**MIP05539p (Dmel\CG31195), Drosophila melanogaster**

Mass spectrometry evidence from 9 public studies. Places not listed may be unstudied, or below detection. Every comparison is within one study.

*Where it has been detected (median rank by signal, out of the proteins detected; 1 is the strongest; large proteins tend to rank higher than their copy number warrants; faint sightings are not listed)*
  head | #700 of 5300 (3 studies, 440 to 1000)
  trachea | #280 of 700 (1 study)
  female reproductive tract | #640 of 1700 (1 study)
  male accessory gland | #700 of 1500 (1 study)
  prepupa | #2000 of 6900 (1 study)
  testis | #1900 of 5700 (1 study)
  larva | #2200 of 5100 (2 studies, 1900 to 2600)

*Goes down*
  salm knockdown vs wild type [indirect flight muscles of adult Drosophila melanogaster]: 1.4x (n=2)

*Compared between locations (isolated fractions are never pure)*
  jump muscle vs flight muscle [Drosophila melanogaster]: 1.4x lower (n=2)